**Cpt1c – Palmitoyl thioesterase CPT1C, Rattus norvegicus**

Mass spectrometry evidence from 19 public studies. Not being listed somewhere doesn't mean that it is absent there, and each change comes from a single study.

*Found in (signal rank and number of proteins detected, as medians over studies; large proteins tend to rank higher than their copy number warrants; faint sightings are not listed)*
- spinal cord  rank 1800 of 5500 (2 studies, 1200 to 2400)
- lateral septum  rank 1500 of 3800 (1 study)
- medial prefrontal cortex  rank 1700 of 4500 (1 study)
- frontal cortex  rank 2100 of 5800 (2 studies, 2000 to 2100)
- nucleus accumbens  rank 2400 of 5900 (2 studies, 1600 to 3300)
- hippocampus  rank 2500 of 5200 (6 studies, 2200 to 3000)
- INS-1E cells  rank 3800 of 10000 (1 study)
- brain  rank 3000 of 6100 (2 studies, 2500 to 3500)
- neurointermediate lobe of pituitary  rank 4100 of 7400 (2 studies, 3900 to 4300)

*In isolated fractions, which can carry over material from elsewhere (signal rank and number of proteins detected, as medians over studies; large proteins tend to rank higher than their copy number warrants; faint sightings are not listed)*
- brain, synaptic vesicles  rank 900 of 3200 (1 study)
- frontal cortex, synaptosomes  rank 1600 of 6700 (1 study)
- INS-1E cells, membranes  rank 2000 of 9300 (1 study)

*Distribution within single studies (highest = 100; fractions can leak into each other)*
- fractions of INS-1E cells: membranes 100, whole 39, nucleus 27

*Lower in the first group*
- 3 days of differentiation vs undifferentiated myoblasts, in membrane-enriched fraction of rat L6 myoblast cell line differentiated into myotubes: 1.4× (n=3)
- 7-day myotubes vs undifferentiated myoblasts, in membrane-enriched fraction of rat L6 myoblast cell line differentiated into myotubes: 1.8× (n=3)

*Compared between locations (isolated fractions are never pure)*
- membrane fraction vs total lysate, in Rattus norvegicus INS-1E cells: 2.1× higher (n=3)
- nucleus vs total lysate, in Rattus norvegicus INS-1E cells: 1.5× lower (n=3)